**EIF6 (Eukaryotic translation initiation factor 6) in Vitis vinifera**

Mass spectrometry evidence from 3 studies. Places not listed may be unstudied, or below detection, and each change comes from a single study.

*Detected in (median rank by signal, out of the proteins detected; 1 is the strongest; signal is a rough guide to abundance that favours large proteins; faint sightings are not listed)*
- berry skin (Vitis vinifera with Vitis berlandieri with Vitis riparia) — rank 490 of 1000 (1 study)
- berry skin — rank 560 of 1000 (1 study)
- berry mesocarp — rank 650 of 1400 (1 study)
- leaf petiole (Vitis vinifera with Grapevine red blotch virus) — rank 1100 of 4000 (1 study)
- berry skin (Vitis vinifera with Vitis labrusca) — rank 560 of 820 (1 study)
- leaf petiole — rank 1300 of 3900 (1 study)
- leaf (Vitis vinifera with Grapevine red blotch virus) — rank 1300 of 3000 (1 study)
- leaf — rank 1300 of 2900 (1 study)
- young leaf (Vitis vinifera with Grapevine red blotch virus) — rank 1300 of 2400 (1 study)
- young leaf — rank 1400 of 2400 (1 study)

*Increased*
- post-veraison vs pre-veraison, in berry mesocarp of Niagara Rosada grapevine: 1.9-fold (n=3)